# Plasma lipidome of wild male Mozambique tilapia with and without pansteatitis

Male Mozambique tilapia (Oreochromis mossambicus) were caught in the wild at Loskop Dam, South Africa, and blood was drawn on capture for plasma. Lipids were profiled by reversed-phase liquid chromatography with high-resolution tandem mass spectrometry. Pansteatitis is an inflammatory disease of body fat, sometimes called yellow fat disease, that has been linked to oxidised dietary fat and has caused mass deaths of fish and crocodiles in this area. Fish were classed as affected or healthy at necropsy.

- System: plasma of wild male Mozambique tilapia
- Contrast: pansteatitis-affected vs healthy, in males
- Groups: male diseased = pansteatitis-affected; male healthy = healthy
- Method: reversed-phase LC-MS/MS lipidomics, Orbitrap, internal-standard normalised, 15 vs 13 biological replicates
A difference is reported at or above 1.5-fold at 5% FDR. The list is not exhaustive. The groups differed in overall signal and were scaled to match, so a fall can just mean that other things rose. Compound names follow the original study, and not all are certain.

Of 575 compounds compared, 2 were higher and 46 lower in “male diseased” than in “male healthy”.

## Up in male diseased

| compound | factor |
| --- | --- |
| PC 20:0_22:5 | 3-fold |
| PC P-16:0/18:1 | 3-fold |

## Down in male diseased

| name | factor |
| --- | --- |
| TG 16:0_18:1_20:1 | 2.8-fold |
| TG 18:1_18:1_20:1 | 2.8-fold |
| TG 17:0_18:1_18:1 | 2.4-fold |
| TG 18:0_18:1_22:6 | 2.4-fold |
| TG 19:1/18:1/18:4 | 2.4-fold |
| TG 16:0_18:0_18:1 | 2.3-fold |
| TG 16:0_18:1_22:3;O | 2.2-fold |
| TG 18:1_18:1_22:6 | 2.2-fold |
| TG 17:1_18:1_20:1 | 2.1-fold |
| TG 18:0_18:1_20:1 | 2.1-fold |
| TG 18:0_22:6_22:6 | 2.1-fold |
| TG 18:1_22:6_22:6 | 2-fold |
| TG 22:6;O3/18:1/19:0 | 2-fold |
| TG 18:1_18:1_22:5 | 2-fold |
| TG 20:0_22:4_22:5 | 2-fold |
| TG 16:0_18:1_18:1 | 2-fold |
| TG 17:1_18:1_18:1 | 1.9-fold |
| TG 17:1_22:5_22:6 | 1.9-fold |
| TG 17:0_18:1_20:1 | 1.9-fold |
| TG 16:1_18:1_18:1 | 1.9-fold |
| TG 17:1_18:1_22:6 | 1.8-fold |
| TG 18:1_22:5_22:6 | 1.8-fold |
| TG 17:0_18:1_22:6 | 1.8-fold |
| TG 17:1_20:1_22:6 | 1.7-fold |
| TG 17:0_22:5_22:6 | 1.7-fold |
| TG 18:1_20:1_22:6 | 1.7-fold |
| TG 16:0_18:1_20:3;O | 1.7-fold |
| TG 16:0_18:1_19:0 | 1.7-fold |
| TG 18:0_22:6_22:3;O | 1.7-fold |
| TG 16:0_18:0_20:3;O | 1.7-fold |
| TG 16:0_22:4_23:0 | 1.7-fold |
| TG 16:1_18:1_24:1 | 1.7-fold |
| TG 17:0_22:6_22:6 | 1.6-fold |
| TG 17:0_20:3_22:5 | 1.6-fold |
| TG 18:1_21:0_22:6 | 1.6-fold |
| TG 18:2_18:2_18:2 | 1.6-fold |
| TG 18:0_22:4_22:6 | 1.6-fold |
| TG 18:1_22:6_22:3;O | 1.6-fold |
| TG 16:0_18:0_22:5 | 1.6-fold |
| TG 17:1_18:1_22:5 | 1.6-fold |
| TG 16:0_22:1_22:6 | 1.5-fold |
| TG 18:4_20:1_22:5 | 1.5-fold |
| TG 18:3;O3/20:0/20:0 | 1.5-fold |
| TG 18:2_22:4_22:5 | 1.5-fold |
| TG 16:0_17:1_18:1 | 1.5-fold |
| TG 17:0_18:1_22:5 | 1.5-fold |

Most of the lipids that differ are triacylglycerols, lower in affected fish, many carrying oleic (18:1) or docosahexaenoic (22:6) chains. Two phosphatidylcholines, one of them a plasmalogen, are higher. These were wild fish of mixed age and size, so diet and life history may add to the differences between individuals.